Chlamydomonas reinhardtii CHLRE_08g362100v5 PAS domain-containing protein

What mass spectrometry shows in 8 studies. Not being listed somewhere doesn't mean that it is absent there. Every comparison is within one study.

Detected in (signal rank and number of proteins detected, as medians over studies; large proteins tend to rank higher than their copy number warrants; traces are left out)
- cultured cells; rank 2400 of 5400 (4 studies, 1200 to 5700)

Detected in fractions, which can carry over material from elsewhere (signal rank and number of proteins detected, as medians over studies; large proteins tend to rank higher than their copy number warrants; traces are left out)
- cultured cells, cilia; rank 15 of 820 (1 study)
- cilia; rank 39 of 1100 (1 study)
- cultured cells, extracellular vesicles; rank 83 of 1400 (1 study)

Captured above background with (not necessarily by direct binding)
- pull-downs with His-IFT172 C-terminal fragment (968-C) beads from solubilized flagella extract of Chlamydomonas reinhardtii vs pull-downs with His-TEV protease beads from solubilized flagella extract of Chlamydomonas reinhardtii | IFT172 968-C pull-down vs His-TEV protease control pull-down | 3.7x (n=3, technical repeats)